## PA14_25990 Putative mMagnesium chelatase, subunit ChlI in Pseudomonas aeruginosa

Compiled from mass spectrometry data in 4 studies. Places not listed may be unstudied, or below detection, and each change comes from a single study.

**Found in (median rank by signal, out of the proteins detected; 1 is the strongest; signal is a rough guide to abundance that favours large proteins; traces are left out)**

cultured cells: no. 1800 of 2800 (3 studies, 1600 to 2300)

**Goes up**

Pseudomonas aeruginosa UCBPP-PA14 cells in MOPS minimal medium; nutrient-replete growth vs 48 h nitrogen starvation: 2-fold (n=4)

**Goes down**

Pseudomonas aeruginosa PA14 cells grown in metal-replete chemically defined medium; 10 µM calprotectin vs untreated: quantified only in Control (n=5)